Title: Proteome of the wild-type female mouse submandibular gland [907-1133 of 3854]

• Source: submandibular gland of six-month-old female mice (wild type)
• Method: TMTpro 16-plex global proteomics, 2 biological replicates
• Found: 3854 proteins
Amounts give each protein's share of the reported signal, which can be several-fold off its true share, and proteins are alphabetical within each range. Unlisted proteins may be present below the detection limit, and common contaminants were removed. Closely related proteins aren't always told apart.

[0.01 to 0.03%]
• 3-ketoacyl-CoA thiolase A, peroxisomal (Acaa1a) [Q921H8]
• Complex I assembly factor ACAD9, mitochondrial (Acad9) [Q8JZN5]
• Low molecular weight phosphotyrosine protein phosphatase (Acp1) [Q9D358]
• Aminoacylase-1 (Acy1) [Q99JW2]
• Adenosine deaminase (Ada) [P03958]
• Adenylosuccinate lyase (Adsl) [P54822]
• Anterior gradient protein 2 homolog (Agr2) [O88312]
• S-adenosylhomocysteine hydrolase-like protein 1 (Ahcyl1) [Q80SW1]
• Activator of 90 kDa heat shock protein ATPase homolog 1 (Ahsa1) [Q8BK64]
• Aminomethyltransferase, mitochondrial (Amt) [Q8CFA2]
• Annexin A3 (Anxa3) [O35639]
• AP-3 complex subunit delta-1 (Ap3d1) [O54774]
• Acylamino-acid-releasing enzyme (Apeh) [Q8R146]
• Apoptosis inhibitor 5 (Api5) [O35841]
• Adipocyte plasma membrane-associated protein (Apmap) [Q9D7N9]
• DCC-interacting protein 13-beta (Appl2) [Q8K3G9]
• Arfaptin-1 (Arfip1) [G5E8V9]
• Arfaptin-2 (Arfip2) [Q8K221]
• Rho GTPase-activating protein 1 (Arhgap1) [Q5FWK3]
• Rho GDP-dissociation inhibitor 2 (Arhgdib) [Q61599]
• ADP-ribosylation factor-like protein 1 (Arl1) [P61211]
• Actin-related protein 2/3 complex subunit 3 (Arpc3) [Q9JM76]
• Aspartyl/asparaginyl beta-hydroxylase (Asph) [Q8BSY0]
• Asporin (Aspn) [Q99MQ4]
• ATPase family AAA domain-containing protein 3A (Atad3a) [Q925I1]
• ATP synthase F(1) complex subunit epsilon, mitochondrial (Atp5f1e) [P56382]
• ATP synthase F(0) complex subunit f, mitochondrial (Atp5mf) [P56135]
• V-type proton ATPase subunit B, brain isoform (Atp6v1b2) [P62814]
• Apoptosis facilitator Bcl-2-like protein 14 (Bcl2l14) [Q9CPT0]
• Biglycan (Bgn) [P28653]
• Biliverdin reductase A (Blvra) [Q9CY64]
• Carbonic anhydrase 1 (Ca1) [P13634]
• Calumenin (Calu) [O35887]
• Calpain-2 catalytic subunit (Capn2) [O08529]
• Caprin-1 (Caprin1) [Q60865]
• Peripheral plasma membrane protein CASK (Cask) [O70589]
• Caspase-6 (Casp6) [O08738]
• Carbonyl reductase [NADPH] 2 (Cbr2) [P08074]
• Chromobox protein homolog 1 (Cbx1) [P83917]
• Chromobox protein homolog 3 (Cbx3) [P23198]
• Cell cycle and apoptosis regulator protein 2 (Ccar2) [Q8VDP4]
• Platelet glycoprotein 4 (Cd36) [Q08857]
• CD44 antigen (Cd44) [P15379]
• Hsp90 co-chaperone Cdc37 (Cdc37) [Q61081]
• Creatine kinase B-type (Ckb) [Q04447]
• Creatine kinase M-type (Ckm) [P07310]
• Clathrin interactor 1 (Clint1) [Q99KN9]
• Clathrin light chain A (Clta) [O08585]
• Clathrin light chain B (Cltb) [Q6IRU5]
• Collagen alpha-1(XV) chain (Col15a1) [O35206]
• Collagen alpha-2(IV) chain (Col4a2) [P08122]
• Coatomer subunit zeta-1 (Copz1) [P61924]
• Coatomer subunit zeta-2 (Copz2) [Q9JHH9]
• Ceruloplasmin (Cp) [Q61147]
• Mast cell carboxypeptidase A (Cpa3) [P15089]
• Copine-3 (Cpne3) [Q8BT60]
• Cysteine-rich secretory protein 3 (Crisp3) [Q03402]
• Exportin-2 (Cse1l) [Q9ERK4]
• Cystatin-D (Cst5) [Q9JM84]
• Cystatin-B (Cstb) [Q62426]
• Src substrate cortactin (Cttn) [Q60598]
• Cytoplasmic FMR1-interacting protein 1 (Cyfip1) [Q7TMB8]
• m7GpppX diphosphatase (Dcps) [Q9DAR7]
• Protein DDI1 homolog 2 (Ddi2) [A2ADY9]
• D-dopachrome decarboxylase (Ddt) [O35215]
• Dehydrogenase/reductase SDR family member 7 (Dhrs7) [Q9CXR1]
• DnaJ homolog subfamily C member 1 (Dnajc1) [Q61712]
• Dedicator of cytokinesis protein 7 (Dock7) [Q8R1A4]
• Dolichol-phosphate mannosyltransferase subunit 1 (Dpm1) [O70152]
• Dihydropyrimidinase-related protein 3 (Dpysl3) [Q62188]
• Dystrobrevin beta (Dtnb) [O70585]
• Cytoplasmic dynein 1 light intermediate chain 1 (Dync1li1) [Q8R1Q8]
• Dynein light chain 2, cytoplasmic (Dynll2) [Q9D0M5]
• Endothelial differentiation-related factor 1 (Edf1) [Q9JMG1]
• Eukaryotic translation initiation factor 3 subunit G (Eif3g) [Q9Z1D1]
• Eukaryotic initiation factor 4A-III (Eif4a3) [Q91VC3]
• Protein 4.1 (Epb41) [P48193]
• Extended synaptotagmin-1 (Esyt1) [Q3U7R1]
• Protein Noxp20 (Fam114a1) [Q9D281]
• Constitutive coactivator of PPAR-gamma-like protein 1 (FAM120A) [Q6A0A9]
• Protein flightless-1 homolog (Flii) [Q9JJ28]
• Fibronectin (Fn1) [P11276]
• Fibronectin type-III domain-containing protein 3A (Fndc3a) [Q8BX90]
• RNA-binding protein FUS (Fus) [P56959]
• Galactokinase (Galk1) [Q9R0N0]
• Galactose mutarotase (Galm) [Q8K157]
• Trifunctional purine biosynthetic protein adenosine-3 (Gart) [Q64737]
• 2-amino-3-ketobutyrate coenzyme A ligase, mitochondrial (Gcat) [O88986]
• Rab GDP dissociation inhibitor alpha (Gdi1) [P50396]
• Glutaredoxin-3 (Glrx3) [Q9CQM9]
• Mannose-1-phosphate guanylyltransferase regulatory subunit alpha (Gmppa) [Q922H4]
• Golgin subfamily A member 3 (Golga3) [P55937]
• Golgin subfamily A member 5 (Golga5) [Q9QYE6]
• Glutathione peroxidase 3 (Gpx3) [P46412]
• Glutathione synthetase (Gss) [P51855]
• Glutathione S-transferase Mu 5 (Gstm5) [P48774]
• Glutathione S-transferase theta-3 (Gstt3) [Q99L20]
• Maleylacetoacetate isomerase (Gstz1) [Q9WVL0]
• Histone H2A.V (H2az2) [Q3THW5]
• Hepatoma-derived growth factor (Hdgf) [P51859]
• Huntingtin-interacting protein 1-related protein (Hip1r) [Q9JKY5]
• Hexokinase-2 (Hk2) [O08528]
• High mobility group protein HMG-I/HMG-Y (Hmga1) [P17095]
• Hydroxymethylglutaryl-CoA lyase, mitochondrial (Hmgcl) [P38060]
• Heterogeneous nuclear ribonucleoprotein A0 (Hnrnpa0) [Q9CX86]
• Immunoglobulin heavy constant gamma 2B (Ighg2b) [P01867]
• Scaffold protein ILK (Ilk) [O55222]
• Inositol monophosphatase 1 (Impa1) [O55023]
• Indolethylamine N-methyltransferase (Inmt) [P40936]
• Inositol 1,4,5-trisphosphate-gated calcium channel ITPR3 (Itpr3) [P70227]
• KH domain-containing, RNA-binding, signal transduction-associated protein 1 (Khdrbs1) [Q60749]
• Laminin subunit alpha-4 (Lama4) [P97927]
• Delta(14)-sterol reductase LBR (Lbr) [Q3U9G9]
• Leucine-rich repeat flightless-interacting protein 1 (Lrrfip1) [Q3UZ39]
• Mitogen-activated protein kinase 1 (Mapk1) [P63085]
• Microtubule-associated protein RP/EB family member 1 (Mapre1) [Q61166]
• S-adenosylmethionine synthase isoform type-2 (Mat2a) [Q3THS6]
• Alpha-1,3-mannosyl-glycoprotein 4-beta-N-acetylglucosaminyltransferase A (Mgat4a) [Q812G0]
• Macrophage migration inhibitory factor (Mif) [P34884]
• Mannosyl-oligosaccharide glucosidase (Mogs) [Q80UM7]
• Protein MON2 homolog (Mon2) [Q80TL7]
• ATP synthase F(0) complex subunit 8 (Mtatp8) [P03930]
• Unconventional myosin-VI (Myo6) [Q64331]
• Myoferlin (Myof) [Q69ZN7]
• Nck-associated protein 1 (Nckap1) [P28660]
• NADH dehydrogenase [ubiquinone] 1 alpha subcomplex subunit 13 (Ndufa13) [Q9ERS2]
• NADH dehydrogenase [ubiquinone] 1 beta subcomplex subunit 3 (Ndufb3) [Q9CQZ6]
• NADH dehydrogenase [ubiquinone] 1 beta subcomplex subunit 4 (Ndufb4) [Q9CQC7]
• NADH dehydrogenase [ubiquinone] flavoprotein 3, mitochondrial (Ndufv3) [Q8BK30]
• Glycylpeptide N-tetradecanoyltransferase 1 (Nmt1) [O70310]
• Nucleolar and coiled-body phosphoprotein 1 (Nolc1) [E9Q5C9]
• Nuclear ubiquitous casein and cyclin-dependent kinase substrate 1 (Nucks1) [Q80XU3]
• Nuclear transport factor 2 (Nutf2) [P61971]
• Phosphofurin acidic cluster sorting protein 1 (Pacs1) [Q8K212]
• Protein kinase C and casein kinase substrate in neurons protein 2 (Pacsin2) [Q9WVE8]
• Platelet-activating factor acetylhydrolase IB subunit beta (Pafah1b1) [P63005]
• Bifunctional phosphoribosylaminoimidazole carboxylase/phosphoribosylaminoimidazole succinocarboxamide synthetase (Paics) [Q9DCL9]
• Palmdelphin (Palmd) [Q9JHU2]
• Alpha-parvin (Parva) [Q9EPC1]
• Poly(rC)-binding protein 2 (Pcbp2) [Q61990]
• Protein-L-isoaspartate(D-aspartate) O-methyltransferase (Pcmt1) [P23506]
• PEST proteolytic signal-containing nuclear protein (Pcnp) [Q6P8I4]
• Pyruvate dehydrogenase protein X component, mitochondrial (Pdhx) [Q8BKZ9]
• PDZ and LIM domain protein 1 (Pdlim1) [O70400]
• PDZ and LIM domain protein 5 (Pdlim5) [Q8CI51]
• Xaa-Pro dipeptidase (Pepd) [Q11136]
• ATP-dependent 6-phosphofructokinase, liver type (Pfkl) [P12382]
• ATP-dependent 6-phosphofructokinase, muscle type (Pfkm) [P47857]
• Membrane-associated progesterone receptor component 2 (Pgrmc2) [Q80UU9]
• Phosphatidylinositol transfer protein alpha isoform (Pitpna) [P53810]
• Presequence protease, mitochondrial (Pitrm1) [Q8K411]
• Periostin (Postn) [Q62009]
• Inorganic pyrophosphatase 2, mitochondrial (Ppa2) [Q91VM9]
• Protein phosphatase 1 regulatory subunit 7 (Ppp1r7) [Q3UM45]
• Prolargin (Prelp) [Q9JK53]
• Proteasome subunit alpha type-2 (Psma2) [P49722]
• Proteasome subunit alpha type-5 (Psma5) [Q9Z2U1]
• Proteasome subunit beta type-1 (Psmb1) [O09061]
• Proteasome subunit beta type-3 (Psmb3) [Q9R1P1]
• Proteasome subunit beta type-7 (Psmb7) [P70195]
• 26S proteasome regulatory subunit 6B (Psmc4) [P54775]
• 26S proteasome regulatory subunit 8 (Psmc5) [P62196]
• 26S proteasome regulatory subunit 10B (Psmc6) [P62334]
• 26S proteasome non-ATPase regulatory subunit 8 (Psmd8) [Q9CX56]
• Pyrroline-5-carboxylate reductase 1, mitochondrial (Pycr1) [Q922W5]
• Dihydropteridine reductase (Qdpr) [Q8BVI4]
• Ras-related protein Rab-8A (Rab8a) [P55258]
• RNA-binding protein Raly (Raly) [Q64012]
• E3 SUMO-protein ligase RanBP2 (Ranbp2) [Q9ERU9]
• Protein RCC2 (Rcc2) [Q8BK67]
• 2-iminobutanoate/2-iminopropanoate deaminase (Rida) [P52760]
• Large ribosomal subunit protein eL22 (Rpl22) [P67984]
• Large ribosomal subunit protein eL42 (Rpl36a) [P83882]
• Large ribosomal subunit protein eL38 (Rpl38) [Q9JJI8]
• Large ribosomal subunit protein P1 (Rplp1) [P47955]
• Small ribosomal subunit protein uS19 (Rps15) [P62843]
• Small ribosomal subunit protein eS28 (Rps28) [P62858]
• Protein S100-A11 (S100a11) [P50543]
• Sterol carrier protein 2 (Scp2) [P32020]
• N-terminal kinase-like protein (Scyl1) [Q9EQC5]
• Signal peptidase complex catalytic subunit SEC11C (Sec11c) [Q9D8V7]
• Protein SEC13 homolog (Sec13) [Q9D1M0]
• Protein transport protein Sec24A (Sec24a) [Q3U2P1]
• Protein transport protein Sec61 subunit beta (Sec61b) [Q9CQS8]
• Translocation protein SEC63 homolog (Sec63) [Q8VHE0]
• O-phosphoseryl-tRNA(Sec) selenium transferase (Sepsecs) [Q6P6M7]
• Septin-6 (Septin6) [Q9R1T4]
• Septin-9 (Septin9) [Q80UG5]
• Alpha-1-antitrypsin 1-4 (Serpina1d) [Q00897]
• Serine protease inhibitor A3K (Serpina3k) [P07759]
• Serpin B6 (Serpinb6) [Q60854]
• Protein SET (Set) [Q9EQU5]
• Splicing factor 3B subunit 1 (Sf3b1) [Q99NB9]
• Serine hydroxymethyltransferase, cytosolic (Shmt1) [P50431]
• Band 3 anion transport protein (Slc4a1) [P04919]
• Structural maintenance of chromosomes protein 3 (Smc3) [Q9CW03]
• U5 small nuclear ribonucleoprotein 200 kDa helicase (Snrnp200) [Q6P4T2]
• Small nuclear ribonucleoprotein-associated protein B (Snrpb) [P27048]
• Small nuclear ribonucleoprotein G (Snrpg) [P62309]
• Sorting nexin-6 (Snx6) [Q6P8X1]
• Sorbitol dehydrogenase (Sord) [Q64442]
• Nuclear autoantigen Sp-100 (Sp100) [O35892]
• Signal peptidase complex subunit 3 (Spcs3) [Q6ZWQ7]
• Serine/arginine-rich splicing factor 3 (Srsf3) [P84104]
• Serine/arginine-rich splicing factor 5 (Srsf5) [O35326]
• Translocon-associated protein subunit beta (Ssr2) [Q9CPW5]
• Translocon-associated protein subunit gamma (Ssr3) [Q9DCF9]
• START domain-containing protein 10 (Stard10) [Q9JMD3]
• Serine/threonine-protein kinase 26 (Stk26) [Q99JT2]
• Activated RNA polymerase II transcriptional coactivator p15 (Sub1) [P11031]
• Thyroid hormone receptor-associated protein 3 (Thrap3) [Q569Z6]
• Mitochondrial import inner membrane translocase subunit TIM44 (Timm44) [O35857]
• Tight junction protein 2 (Tjp2) [Q9Z0U1]
• Transmembrane emp24 domain-containing protein 4 (Tmed4) [Q8R1V4]
• Mitochondrial import receptor subunit TOM70 (Tomm70) [Q9CZW5]
• Tumor protein D54 (Tpd52l2) [Q9CYZ2]
• Tropomyosin alpha-3 chain (Tpm3) [P21107]
• Tripeptidyl-peptidase 2 (Tpp2) [Q64514]
• Thiosulfate sulfurtransferase (Tst) [P52196]
• Twinfilin-1 (Twf1) [Q91YR1]
• Thioredoxin reductase 1, cytoplasmic (Txnrd1) [Q9JMH6]
• SUMO-activating enzyme subunit 2 (Uba2) [Q9Z1F9]
• NEDD8-conjugating enzyme Ubc12 (Ube2m) [P61082]
• Ubiquitin carboxyl-terminal hydrolase 9X (Usp9x) [P70398]
• Vesicle-associated membrane protein-associated protein A (Vapa) [Q9WV55]
• Tryptophan--tRNA ligase, cytoplasmic (Wars1) [P32921]
• Exportin-1 (Xpo1) [Q6P5F9]